**Tear fluid proteins in Sjögren's syndrome dry eye compared with healthy adults**

Sjögren's syndrome is an autoimmune disease in which lymphocytes infiltrate the lacrimal and salivary glands, reducing aqueous tear production and causing dry eye. Tear fluid and ocular-surface material were collected on Schirmer strips from patients with Sjögren's dry eye and from healthy adults. The two groups were compared by label-free mass spectrometry.

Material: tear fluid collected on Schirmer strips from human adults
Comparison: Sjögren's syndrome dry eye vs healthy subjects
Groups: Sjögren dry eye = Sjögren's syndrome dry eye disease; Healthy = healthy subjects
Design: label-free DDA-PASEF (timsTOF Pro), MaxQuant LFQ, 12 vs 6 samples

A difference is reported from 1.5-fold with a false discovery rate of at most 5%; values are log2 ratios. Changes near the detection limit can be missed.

Of 355 proteins tested, 38 were higher and 49 lower in “Sjögren dry eye” than in “Healthy”.

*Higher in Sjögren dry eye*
gene,name,log2 ratio,replicates agreeing,q
TF,Serotransferrin,+2.9,12/12,0.007
ALB,Albumin,+2.6,12/12,0.003
ALDH3A1,"Aldehyde dehydrogenase, dimeric NADP-preferring",+2.0,12/12,0.007
LAP3,Cytosol aminopeptidase,+1.7,12/12,0.007
GALM,Galactose mutarotase,+1.5,12/12,0.01
CALR,Calreticulin,+1.4,12/12,0.01
GSR,"Glutathione reductase, mitochondrial",+1.4,12/12,0.005
S100A9,Protein S100-A9,+1.2,12/12,0.007
TMSB4X,Thymosin beta-4,+1.2,12/12,0.01
S100A8,Protein S100-A8,+1.2,12/12,0.007
TMSB10,Thymosin beta-10,+1.2,12/12,0.02
PEPD,Xaa-Pro dipeptidase,+1.1,12/12,0.01
PSMB10,Proteasome subunit beta type-10,+1.1,11/11,0.01
PSMB8,Proteasome subunit beta type-8,+1.1,12/12,0.007
PSMB9,Proteasome subunit beta type-9,+1.0,12/12,0.02
TKT,Transketolase,+1.0,12/12,0.03
SH3BGRL,Adapter SH3BGRL,+1.0,12/12,0.007
PDXK,Pyridoxal kinase,+1.0,12/12,0.02
PSMA7,Proteasome subunit alpha type-7,+0.9,12/12,0.01
GPI,Glucose-6-phosphate isomerase,+0.9,12/12,0.01
PSMA6,Proteasome subunit alpha type-6,+0.9,12/12,0.007
GSS,Glutathione synthetase,+0.9,12/12,0.008
PSMA1,Proteasome subunit alpha type-1,+0.9,12/12,0.01
DBI,Acyl-CoA-binding protein,+0.9,12/12,0.02
SCRN2,Secernin-2,+0.9,10/10,0.04
BDH2,Dehydrogenase/reductase SDR family member 6,+0.9,11/11,0.02
GFUS,GDP-L-fucose synthase,+0.8,12/12,0.04
RNPEP,Aminopeptidase B,+0.8,12/12,0.03
PSMA4,Proteasome subunit alpha type-4,+0.8,12/12,0.008
HEBP2,Heme-binding protein 2,+0.8,12/12,0.02
PPIA,Peptidyl-prolyl cis-trans isomerase A,+0.8,12/12,0.01
PSMB1,Proteasome subunit beta type-1,+0.8,12/12,0.05
TPI1,Triosephosphate isomerase,+0.7,12/12,0.02
CALM3/CALM2/CALM1,Calmodulin-3,+0.7,12/12,0.01
PSMA5,Proteasome subunit alpha type-5,+0.7,12/12,0.02
TXNDC17,Thioredoxin domain-containing protein 17,+0.7,12/12,0.01
MDH1,"Malate dehydrogenase, cytoplasmic",+0.6,12/12,0.01
AKR1A1,Aldo-keto reductase family 1 member A1,+0.6,12/12,0.03

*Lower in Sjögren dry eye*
symbol,protein,log2 ratio,replicates agreeing,q
SCGB2A1,Mammaglobin-B,-5.0,10/10,0.0004
OPRPN,Opiorphin prepropeptide,-4.5,7/7,0.007
CAPN1,Calpain-1 catalytic subunit,-4.5,2/2,0.002
HSPG2,Basement membrane-specific heparan sulfate proteoglycan core protein,-4.3,6/6,0.04
TUBA1B,Tubulin alpha-1B chain,-3.9,5/5,0.003
EEF1A1/EEF1A1P5/EEF1A2,Elongation factor 1-alpha 1,-3.4,9/9,0.002
SCGB1D1,Secretoglobin family 1D member 1,-3.4,7/7,0.002
GSN,Gelsolin,-3.1,12/12,0.01
PLA2G2A,"Phospholipase A2, membrane associated",-2.9,2/2,0.01
S100A11,Protein S100-A11,-2.9,11/11,0.001
CLU,Clusterin,-2.7,10/10,0.008
LGALS3,Galectin-3,-2.6,10/11,0.01
ACTB,"Actin, cytoplasmic 1",-2.5,12/12,0.007
KRT19,"Keratin, type I cytoskeletal 19",-2.5,10/10,0.0004
VIM,Vimentin,-2.5,4/4,0.02
MYH14,Myosin-14,-2.5,7/7,0.007
MSLN,Mesothelin,-2.5,10/10,0.002
S100A4,Protein S100-A4,-2.5,8/8,0.002
EEF2,Elongation factor 2,-2.4,5/5,0.007
UBA1,Ubiquitin-like modifier-activating enzyme 1,-2.2,7/7,0.002
NUCB2,Nucleobindin-2,-2.2,8/8,0.007
GOLM1,Golgi membrane protein 1,-2.2,11/11,0.002
YWHAZ,14-3-3 protein zeta/delta,-2.2,12/12,0.007
NUCB1,Nucleobindin-1,-2.1,10/10,0.01
ANXA1,Annexin A1,-2.0,12/12,0.007
PFN1,Profilin-1,-2.0,11/11,0.007
LPO,Lactoperoxidase,-2.0,10/10,0.04
PRDX5,"Peroxiredoxin-5, mitochondrial",-1.8,7/7,0.01
YWHAE,14-3-3 protein epsilon,-1.8,8/8,0.007
PRDX1,Peroxiredoxin-1,-1.8,12/12,0.01
CLIC1,Chloride intracellular channel protein 1,-1.8,9/9,0.02
PEBP4,Phosphatidylethanolamine-binding protein 4,-1.8,8/8,0.02
CFL1,Cofilin-1,-1.7,8/9,0.02
TAGLN2,Transgelin-2,-1.7,8/8,0.007
PKM,Pyruvate kinase PKM,-1.6,10/12,0.05
ADIRF,Adipogenesis regulatory factor,-1.6,3/3,0.05
KRT8,"Keratin, type II cytoskeletal 8",-1.5,6/6,0.02
CTSL,Procathepsin L,-1.4,7/7,0.05
HSPB1,Heat shock protein beta-1,-1.4,12/12,0.007
CTSD,Cathepsin D,-1.4,12/12,0.002
YWHAB,14-3-3 protein beta/alpha,-1.3,9/9,0.02
MYL6,Myosin light polypeptide 6,-1.3,10/10,0.02
RNH1,Ribonuclease inhibitor,-1.3,10/10,0.01
PRDX6,Peroxiredoxin-6,-1.2,11/11,0.01
NHERF1,Na(+)/H(+) exchange regulatory cofactor NHE-RF1,-1.2,11/11,0.002
CRIP1,Cysteine-rich protein 1,-1.1,10/10,0.02
YWHAG,14-3-3 protein gamma,-1.0,7/8,0.05
ALDH1A1,Aldehyde dehydrogenase 1A1,-1.0,12/12,0.04
HSPA1A/HSPA1B,Heat shock 70 kDa protein 1A,-0.9,12/12,0.04

Lacrimal secretory proteins such as mammaglobin-B, opiorphin prepropeptide, secretoglobin 1D1 and lactoperoxidase are lower in patients, which fits reduced lacrimal gland output. Transferrin and albumin are higher, consistent with plasma leakage onto an inflamed ocular surface. The interferon-inducible immunoproteasome subunits PSMB8, PSMB9 and PSMB10 are also higher. Proteins undetected in most patients were kept in the decreased list with imputed values, so the exact size of some large decreases may be uncertain.